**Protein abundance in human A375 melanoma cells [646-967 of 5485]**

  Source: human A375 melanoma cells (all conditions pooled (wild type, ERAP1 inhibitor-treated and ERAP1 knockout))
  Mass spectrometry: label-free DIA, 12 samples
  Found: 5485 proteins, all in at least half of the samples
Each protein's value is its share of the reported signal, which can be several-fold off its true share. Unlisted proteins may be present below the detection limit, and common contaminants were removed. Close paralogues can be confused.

NPM3 (Nucleoplasmin-3): 0.023%; PSMD13 (26S proteasome non-ATPase regulatory subunit 13): 0.023%; PCMT1 (Protein-L-isoaspartate(D-aspartate) O-methyltransferase): 0.023%; EBP (3-beta-hydroxysteroid-Delta(8),Delta(7)-isomerase): 0.023%; PUF60 (Poly(U)-binding-splicing factor PUF60): 0.022%; MTCH2 (Mitochondrial carrier homolog 2): 0.022%; BSG (Basigin): 0.022%; IGF2BP3 (Insulin-like growth factor 2 mRNA-binding protein 3): 0.022%; LOXL4 (Lysyl oxidase homolog 4): 0.022%; PSMB4 (Proteasome subunit beta type-4): 0.022%; ATP5PB (ATP synthase peripheral stalk subunit b, mitochondrial): 0.022%; SEC22B (Vesicle-trafficking protein SEC22b): 0.022%; HNRNPUL2 (Heterogeneous nuclear ribonucleoprotein U-like protein 2): 0.022%; RBM14 (RNA-binding protein 14): 0.022%; RALY (RNA-binding protein Raly): 0.022%; ATP5PD (ATP synthase peripheral stalk subunit d, mitochondrial): 0.022%; MYH10 (Myosin-10): 0.022%; SF3B3 (Splicing factor 3B subunit 3): 0.022%; RAP1BL (Ras-related protein Rap-1b-like protein): 0.022%; IMMT (MICOS complex subunit MIC60): 0.022%; SUCLG1 (Succinate--CoA ligase [ADP/GDP-forming] subunit alpha, mitochondrial): 0.022%; UBE2L3 (Ubiquitin-conjugating enzyme E2 L3): 0.022%; NDUFB1 (NADH dehydrogenase [ubiquinone] 1 beta subcomplex subunit 1): 0.022%, found in 11 of 12; SNRPA1 (U2 small nuclear ribonucleoprotein A'): 0.022%; FEN1 (Flap endonuclease 1): 0.022%; ERP29 (Endoplasmic reticulum resident protein 29): 0.022%; RBBP4 (Histone-binding protein RBBP4): 0.022%; S100A10 (Protein S100-A10): 0.022%; SRSF10 (Serine/arginine-rich splicing factor 10): 0.022%.
PSMC5 (26S proteasome regulatory subunit 8): 0.022%; RER1 (Protein RER1): 0.022%; RHOC (Rho-related GTP-binding protein RhoC): 0.022%; RALYL (RNA-binding Raly-like protein): 0.021%, found in 10 of 12; SSB (Lupus La protein): 0.021%; PLIN3 (Perilipin-3): 0.021%; AP1B1 (AP-1 complex subunit beta-1): 0.021%; PSMB6 (Proteasome subunit beta type-6): 0.021%; PCNP (PEST proteolytic signal-containing nuclear protein): 0.021%; CDV3 (Protein CDV3 homolog): 0.021%; PSMB2 (Proteasome subunit beta type-2): 0.021%; TCOF1 (Treacle protein): 0.021%; EIF2A (Eukaryotic translation initiation factor 2A): 0.021%; CTNND1 (Catenin delta-1): 0.021%; PFDN2 (Prefoldin subunit 2): 0.021%; ARPC4 (Actin-related protein 2/3 complex subunit 4): 0.021%; INPP5F (Phosphatidylinositide phosphatase SAC2): 0.021%; GSPT2 (Eukaryotic peptide chain release factor GTP-binding subunit ERF3B): 0.021%; CHCHD3 (MICOS complex subunit MIC19): 0.021%; EIF3E (Eukaryotic translation initiation factor 3 subunit E): 0.021%; PSME2 (Proteasome activator complex subunit 2): 0.021%; DUT (Deoxyuridine 5'-triphosphate nucleotidohydrolase, mitochondrial): 0.021%; UQCRC2 (Cytochrome b-c1 complex subunit 2, mitochondrial): 0.021%; CMPK1 (UMP-CMP kinase): 0.021%; CTPS1 (CTP synthase 1): 0.021%; SCO1 (Protein SCO1 homolog, mitochondrial): 0.021%; TMEM109 (Voltage-gated monoatomic cation channel TMEM109): 0.021%; COPB2 (Coatomer subunit beta'): 0.021%; ABHD14B (Putative protein-lysine deacylase ABHD14B): 0.021%.
VKORC1 (Vitamin K epoxide reductase complex subunit 1): 0.021%; CNP (2',3'-cyclic-nucleotide 3'-phosphodiesterase): 0.021%; FKBP2 (Peptidyl-prolyl cis-trans isomerase FKBP2): 0.021%; PSMC1 (26S proteasome regulatory subunit 4): 0.021%; ACTR1A (Alpha-centractin): 0.021%; APMAP (Adipocyte plasma membrane-associated protein): 0.021%; ARPC5 (Actin-related protein 2/3 complex subunit 5): 0.021%; RBX1 (E3 ubiquitin-protein ligase RBX1): 0.021%; DNAJB1 (DnaJ homolog subfamily B member 1): 0.021%; EIF3B (Eukaryotic translation initiation factor 3 subunit B): 0.021%; ATP6V1A (V-type proton ATPase catalytic subunit A): 0.021%; EIF3D (Eukaryotic translation initiation factor 3 subunit D): 0.021%; TOR1AIP1 (Torsin-1A-interacting protein 1): 0.021%; DHX30 (ATP-dependent RNA helicase DHX30): 0.021%; EBNA1BP2 (Probable rRNA-processing protein EBP2): 0.02%; PSMC3 (26S proteasome regulatory subunit 6A): 0.02%; DPM3 (Dolichol-phosphate mannosyltransferase subunit 3): 0.02%; EMG1 (Ribosomal RNA small subunit methyltransferase NEP1): 0.02%; TWF2 (Twinfilin-2): 0.02%; CTSC (Dipeptidyl peptidase 1): 0.02%; LARS1 (Leucine--tRNA ligase, cytoplasmic): 0.02%; FUBP3 (Far upstream element-binding protein 3): 0.02%; NOP2 (28S rRNA (cytosine(4447)-C(5))-methyltransferase): 0.02%; AKAP12 (A-kinase anchor protein 12): 0.02%; ELOC (Elongin-C): 0.02%; PXN (Paxillin): 0.02%; PDHB (Pyruvate dehydrogenase E1 component subunit beta, mitochondrial): 0.02%; RCC1 (Regulator of chromosome condensation): 0.02%; APRT (Adenine phosphoribosyltransferase): 0.02%.
COPA (Coatomer subunit alpha): 0.02%; AIFM1 (Apoptosis-inducing factor 1, mitochondrial): 0.02%; SPRY4 (Protein sprouty homolog 4): 0.02%; DDX19A (ATP-dependent RNA helicase DDX19A): 0.02%; MARCKSL1 (MARCKS-related protein): 0.02%; NCBP1 (Nuclear cap-binding protein subunit 1): 0.02%; SMC3 (Structural maintenance of chromosomes protein 3): 0.02%; PRPS2 (Ribose-phosphate pyrophosphokinase 2): 0.02%; ETHE1 (Persulfide dioxygenase ETHE1, mitochondrial): 0.02%; TPR (Nucleoprotein TPR): 0.02%; SMS (Spermine synthase): 0.02%; OLA1 (Obg-like ATPase 1): 0.02%; LRPPRC (Leucine-rich PPR motif-containing protein, mitochondrial): 0.02%; IDH3A (Isocitrate dehydrogenase [NAD] subunit alpha, mitochondrial): 0.02%; SNRPB2 (U2 small nuclear ribonucleoprotein B''): 0.02%; SEPTIN11 (Septin-11): 0.02%; EIF2B1 (Translation initiation factor eIF2B subunit alpha): 0.02%; M6PR (Cation-dependent mannose-6-phosphate receptor): 0.02%; UBXN1 (UBX domain-containing protein 1): 0.019%; CHTOP (Chromatin target of PRMT1 protein): 0.019%; GIT1 (ARF GTPase-activating protein GIT1): 0.019%; PSMD7 (26S proteasome non-ATPase regulatory subunit 7): 0.019%; CLTA (Clathrin light chain A): 0.019%; HSD17B4 (Peroxisomal multifunctional enzyme type 2): 0.019%; ACY1 (Aminoacylase-1): 0.019%; SLC26A2 (Sulfate transporter): 0.019%; MARS1 (Methionine--tRNA ligase, cytoplasmic): 0.019%; MCM5 (DNA replication licensing factor MCM5): 0.019%; CSNK2B (Casein kinase II subunit beta): 0.019%.
ARCN1 (Coatomer subunit delta): 0.019%; S100B (Protein S100-B): 0.019%; CAPRIN1 (Caprin-1): 0.019%; ATP5MK (ATP synthase F(0) complex subunit k, mitochondrial): 0.019%; NES (Nestin): 0.019%; CTSB (Cathepsin B): 0.019%; CCDC71 (Coiled-coil domain-containing protein 71): 0.019%, found in 10 of 12; CNIH4 (Protein cornichon homolog 4): 0.019%; PSMC4 (26S proteasome regulatory subunit 6B): 0.019%; MTDH (Protein LYRIC): 0.019%; BPNT1 (3'(2'),5'-bisphosphate nucleotidase 1): 0.019%; GDI1 (Rab GDP dissociation inhibitor alpha): 0.019%; UBE2I (SUMO-conjugating enzyme UBC9): 0.019%; SOX10 (Transcription factor SOX-10): 0.019%; ZNF207 (BUB3-interacting and GLEBS motif-containing protein ZNF207): 0.019%; COPG1 (Coatomer subunit gamma-1): 0.019%; FKBP3 (Peptidyl-prolyl cis-trans isomerase FKBP3): 0.019%; PPME1 (Protein phosphatase methylesterase 1): 0.019%; CHCHD2 (Coiled-coil-helix-coiled-coil-helix domain-containing protein 2): 0.019%; BRIX1 (Ribosome biogenesis protein BRX1 homolog): 0.019%; NISCH (Nischarin): 0.019%, found in 11 of 12; UBAP2L (Ubiquitin-associated protein 2-like): 0.019%; SF3B1 (Splicing factor 3B subunit 1): 0.019%; COX7A2 (Cytochrome c oxidase subunit 7A2, mitochondrial): 0.019%; RPN2 (Dolichyl-diphosphooligosaccharide--protein glycosyltransferase subunit 2): 0.019%; PFKP (ATP-dependent 6-phosphofructokinase, platelet type): 0.019%; EIF4B (Eukaryotic translation initiation factor 4B): 0.019%; MORC3 (MORC family CW-type zinc finger protein 3): 0.019%; NDUFB9 (NADH dehydrogenase [ubiquinone] 1 beta subcomplex subunit 9): 0.019%.
ADSS2 (Adenylosuccinate synthetase isozyme 2): 0.018%; SMC5 (Structural maintenance of chromosomes protein 5): 0.018%; CT45A10 (Cancer/testis antigen family 45 member A10): 0.018%; KIF5B (Kinesin-1 heavy chain): 0.018%; DDX1 (ATP-dependent RNA helicase DDX1): 0.018%; NDUFAB1 (Acyl carrier protein, mitochondrial): 0.018%; ALDH9A1 (4-trimethylaminobutyraldehyde dehydrogenase): 0.018%; PRPF3 (U4/U6 small nuclear ribonucleoprotein Prp3): 0.018%; CAPN1 (Calpain-1 catalytic subunit): 0.018%; SCAMP3 (Secretory carrier-associated membrane protein 3): 0.018%; CAPN2 (Calpain-2 catalytic subunit): 0.018%; IFI16 (Gamma-interferon-inducible protein 16): 0.018%; PSAP (Prosaposin): 0.018%; DHX16 (Pre-mRNA-splicing factor ATP-dependent RNA helicase DHX16): 0.018%; CPSF6 (Cleavage and polyadenylation specificity factor subunit 6): 0.018%; DDB1 (DNA damage-binding protein 1): 0.018%; UNC45A (Protein unc-45 homolog A): 0.018%; SEPTIN9 (Septin-9): 0.018%; IPO7 (Importin-7): 0.018%; PPP1R14B (Protein phosphatase 1 regulatory subunit 14B): 0.018%; SEPTIN2 (Septin-2): 0.018%; HSP90AB2P (Putative heat shock protein HSP 90-beta 2): 0.018%, found in 9 of 12; DKC1 (H/ACA ribonucleoprotein complex subunit DKC1): 0.018%; PAFAH1B1 (Platelet-activating factor acetylhydrolase IB subunit beta): 0.018%; IQGAP1 (Ras GTPase-activating-like protein IQGAP1): 0.018%; PHF5A (PHD finger-like domain-containing protein 5A): 0.018%; RAB1C (Putative Ras-related protein Rab-1C): 0.018%; TRAP1 (Heat shock protein 75 kDa, mitochondrial): 0.018%; CORO1C (Coronin-1C): 0.018%.
VAPA (Vesicle-associated membrane protein-associated protein A): 0.018%; NAMPT (Nicotinamide phosphoribosyltransferase): 0.018%; PSMC2 (26S proteasome regulatory subunit 7): 0.018%; CBX5 (Chromobox protein homolog 5): 0.018%; KDELR2 (ER lumen protein-retaining receptor 2): 0.018%; PSMC6 (26S proteasome regulatory subunit 10B): 0.018%; MVP (Major vault protein): 0.017%; LMAN1 (Protein ERGIC-53): 0.017%; EIF3K (Eukaryotic translation initiation factor 3 subunit K): 0.017%; ALDH18A1 (Delta-1-pyrroline-5-carboxylate synthase): 0.017%; ABCE1 (ATP-binding cassette sub-family E member 1): 0.017%; NAPA (Alpha-soluble NSF attachment protein): 0.017%; PGK2 (Phosphoglycerate kinase 2): 0.017%; CNN3 (Calponin-3): 0.017%; GPS1 (COP9 signalosome complex subunit 1): 0.017%; DNAJA2 (DnaJ homolog subfamily A member 2): 0.017%; PSMB3 (Proteasome subunit beta type-3): 0.017%; PNP (Purine nucleoside phosphorylase): 0.017%; CYC1 (Cytochrome c1, heme protein, mitochondrial): 0.017%; IGF2BP2 (Insulin-like growth factor 2 mRNA-binding protein 2): 0.017%; GNPDA1 (Glucosamine-6-phosphate deaminase 1): 0.017%; H1-10 (Histone H1.10): 0.017%; UBE2F (NEDD8-conjugating enzyme UBE2F): 0.017%; ATP5IF1 (ATPase inhibitor, mitochondrial): 0.017%; EIF3L (Eukaryotic translation initiation factor 3 subunit L): 0.017%; PRPF6 (Pre-mRNA-processing factor 6): 0.017%; TOMM22 (Mitochondrial import receptor subunit TOM22 homolog): 0.017%; HDAC2 (Histone deacetylase 2): 0.017%; PLOD3 (Multifunctional procollagen lysine hydroxylase and glycosyltransferase LH3): 0.017%.
FAF2 (FAS-associated factor 2): 0.017%; TMX3 (Protein disulfide-isomerase TMX3): 0.017%; TBL1XR1 (F-box-like/WD repeat-containing protein TBL1XR1): 0.017%; PAGE5 (P antigen family member 5): 0.017%; CAPS (Calcyphosin): 0.017%; S100A16 (Protein S100-A16): 0.017%; ATP1B3 (Sodium/potassium-transporting ATPase subunit beta-3): 0.017%; RPA2 (Replication protein A 32 kDa subunit): 0.017%; ADRM1 (Proteasomal ubiquitin receptor ADRM1): 0.017%; RTCB (RNA-splicing ligase RtcB homolog): 0.017%; HK1 (Hexokinase-1): 0.017%; SLC25A1 (Tricarboxylate transport protein, mitochondrial): 0.017%; COPB1 (Coatomer subunit beta): 0.017%; RECQL (ATP-dependent DNA helicase Q1): 0.017%; HP1BP3 (Heterochromatin protein 1-binding protein 3): 0.016%; CD9 (CD9 antigen): 0.016%; HEXB (Beta-hexosaminidase subunit beta): 0.016%; MCTS1 (Malignant T-cell-amplified sequence 1): 0.016%; SUGT1 (Protein SGT1 homolog): 0.016%; ALDH7A1 (Alpha-aminoadipic semialdehyde dehydrogenase): 0.016%; ADSL (Adenylosuccinate lyase): 0.016%; TOMM40 (Mitochondrial import receptor subunit TOM40 homolog): 0.016%; PGM2 (Phosphopentomutase): 0.016%; STAU1 (Double-stranded RNA-binding protein Staufen homolog 1): 0.016%; TXNDC12 (Thioredoxin domain-containing protein 12): 0.016%; RRBP1 (Ribosome-binding protein 1): 0.016%; LAP3 (Cytosol aminopeptidase): 0.016%; CSTF1 (Cleavage stimulation factor subunit 1): 0.016%; PYCR2 (Pyrroline-5-carboxylate reductase 2): 0.016%.
MAPK1 (Mitogen-activated protein kinase 1): 0.016%; NSFL1C (NSFL1 cofactor p47): 0.016%; SERPINE2 (Glia-derived nexin): 0.016%; PTPN11 (Tyrosine-protein phosphatase non-receptor type 11): 0.016%; SF3A3 (Splicing factor 3A subunit 3): 0.016%; EZR (Ezrin): 0.016%; NANS (N-acetylneuraminate-9-phosphate synthase): 0.016%; RPF2 (Ribosome production factor 2 homolog): 0.016%; SCRN1 (Secernin-1): 0.016%; PPA1 (Inorganic pyrophosphatase): 0.016%; CCDC43 (Coiled-coil domain-containing protein 43): 0.016%; USP5 (Ubiquitin carboxyl-terminal hydrolase 5): 0.016%; GOT1 (Aspartate aminotransferase, cytoplasmic): 0.016%; BCLAF1 (Bcl-2-associated transcription factor 1): 0.016%; QARS1 (Glutamine--tRNA ligase): 0.016%; STOM (Stomatin): 0.016%; PDCD6IP (Programmed cell death 6-interacting protein): 0.016%; TMSB10 (Thymosin beta-10): 0.016%, found in 10 of 12; MYDGF (Myeloid-derived growth factor): 0.016%; GNG12 (Guanine nucleotide-binding protein G(I)/G(S)/G(O) subunit gamma-12): 0.016%; TMED10 (Transmembrane emp24 domain-containing protein 10): 0.016%; GAR1 (H/ACA ribonucleoprotein complex subunit 1): 0.016%; TOMM20 (Mitochondrial import receptor subunit TOM20 homolog): 0.016%; EIF3F (Eukaryotic translation initiation factor 3 subunit F): 0.016%; EDF1 (Endothelial differentiation-related factor 1): 0.016%; IL13RA2 (Interleukin-13 receptor subunit alpha-2): 0.016%; RAB10 (Ras-related protein Rab-10): 0.016%; UBE2K (Ubiquitin-conjugating enzyme E2 K): 0.016%; GTF2I (General transcription factor II-I): 0.016%.
LETM1 (Mitochondrial proton/calcium exchanger protein): 0.016%; SEC23B (Protein transport protein Sec23B): 0.016%; SSR4 (Translocon-associated protein subunit delta): 0.015%; YBX3 (Y-box-binding protein 3): 0.015%; NOP10 (H/ACA ribonucleoprotein complex subunit 3): 0.015%; KPNA6 (Importin subunit alpha-7): 0.015%; TBCB (Tubulin-folding cofactor B): 0.015%; FXR2 (RNA-binding protein FXR2): 0.015%; PSMD6 (26S proteasome non-ATPase regulatory subunit 6): 0.015%; REEP5 (Receptor expression-enhancing protein 5): 0.015%; PGAM5 (Serine/threonine-protein phosphatase PGAM5, mitochondrial): 0.015%; SFXN1 (Sideroflexin-1): 0.015%; SF3B6 (Splicing factor 3B subunit 6): 0.015%; ZRANB2 (Zinc finger Ran-binding domain-containing protein 2): 0.015%; RBM39 (RNA-binding protein 39): 0.015%; SAR1A (Small COPII coat GTPase SAR1A): 0.015%; HMGN1 (Non-histone chromosomal protein HMG-14): 0.015%; TIAL1 (Nucleolysin TIAR): 0.015%; PRAF2 (PRA1 family protein 2): 0.015%; EIF1AX (Eukaryotic translation initiation factor 1A, X-chromosomal): 0.015%; RRP12 (RRP12-like protein): 0.015%; RAB13 (Ras-related protein Rab-13): 0.015%; APEH (Acylamino-acid-releasing enzyme): 0.015%; API5 (Apoptosis inhibitor 5): 0.015%; NDUFA4 (Cytochrome c oxidase subunit NDUFA4): 0.015%; SRM (Spermidine synthase): 0.015%; SKP1 (S-phase kinase-associated protein 1): 0.015%; RNPS1 (RNA-binding protein with serine-rich domain 1): 0.015%; MTA2 (Metastasis-associated protein MTA2): 0.015%.
BUB3 (Mitotic checkpoint protein BUB3): 0.015%; PRPF8 (Pre-mRNA-processing-splicing factor 8): 0.015%; HNRNPH2 (Heterogeneous nuclear ribonucleoprotein H2): 0.015%; BANF1 (Barrier-to-autointegration factor): 0.015%; TMED9 (Transmembrane emp24 domain-containing protein 9): 0.015%; ITPA (Inosine triphosphate pyrophosphatase): 0.015%; PCBP3 (Poly(rC)-binding protein 3): 0.015%; DNAJA1 (DnaJ homolog subfamily A member 1): 0.015%; DNM2 (Dynamin-2): 0.015%; ARPC2 (Actin-related protein 2/3 complex subunit 2): 0.015%; DPM1 (Dolichol-phosphate mannosyltransferase subunit 1): 0.015%; RUSF1 (RUS family member 1): 0.015%; COLGALT1 (Procollagen galactosyltransferase 1): 0.015%; SRRT (Serrate RNA effector molecule homolog): 0.015%; GMPS (GMP synthase [glutamine-hydrolyzing]): 0.015%; OAT (Ornithine aminotransferase, mitochondrial): 0.015%; G3BP2 (Ras GTPase-activating protein-binding protein 2): 0.015%; NIT2 (Omega-amidase NIT2): 0.015%; CHORDC1 (Cysteine and histidine-rich domain-containing protein 1): 0.015%; TXNRD1 (Thioredoxin reductase 1, cytoplasmic): 0.015%; PDLIM1 (PDZ and LIM domain protein 1): 0.015%; RCN2 (Reticulocalbin-2): 0.015%; SLIRP (SRA stem-loop-interacting RNA-binding protein, mitochondrial): 0.015%; GNL3 (Guanine nucleotide-binding protein-like 3): 0.015%; DBNL (Drebrin-like protein): 0.015%; PDHA1 (Pyruvate dehydrogenase E1 component subunit alpha, somatic form, mitochondrial): 0.015%; SLC5A3 (Sodium/myo-inositol cotransporter): 0.015%; PSME1 (Proteasome activator complex subunit 1): 0.015%; CAPNS1 (Calpain small subunit 1): 0.015%.
AIP (AH receptor-interacting protein): 0.015%; XRN2 (5'-3' exoribonuclease 2): 0.015%; CAPZA2 (F-actin-capping protein subunit alpha-2): 0.015%.